**CHLRE_09g402775v5 SPX domain-containing protein in Chlamydomonas reinhardtii**

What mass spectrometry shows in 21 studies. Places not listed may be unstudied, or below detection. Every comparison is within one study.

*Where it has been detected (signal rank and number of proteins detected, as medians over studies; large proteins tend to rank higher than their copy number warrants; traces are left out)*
cultured cells: rank 620 of 2600 (18 studies, middle half 580 to 840)

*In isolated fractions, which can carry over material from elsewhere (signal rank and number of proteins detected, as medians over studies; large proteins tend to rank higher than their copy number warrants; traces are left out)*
cultured cells, lipid droplets: rank 75 of 390 (1 study)
cultured cells, membranes: rank 240 of 1800 (1 study)
cultured cells, thylakoids: rank 350 of 2200 (1 study)